**EPN1 Epsin 1 in Canis lupus [A0A5F4CNB1]**

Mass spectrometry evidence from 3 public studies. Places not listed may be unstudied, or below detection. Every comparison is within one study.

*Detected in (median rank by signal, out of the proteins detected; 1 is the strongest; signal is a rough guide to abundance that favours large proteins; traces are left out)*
• endothelial colony-forming cells — #3300 of 7200 (1 study)

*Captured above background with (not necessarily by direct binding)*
• anti-GFP pull-downs from MDCK-C7 cells expressing tagged human claudins or GFP | claudin 18.2 pull-down vs GFP alone | quantified only in Claudin 18.2 (n=4)
• streptavidin pull-downs of APEX2 proximity-labelled proteins from MDCK-II cells | Pals1-APEX2-EGFP with H2O2 (0 min) vs no-peroxide control | quantified only in Pals1 0 min (n=3)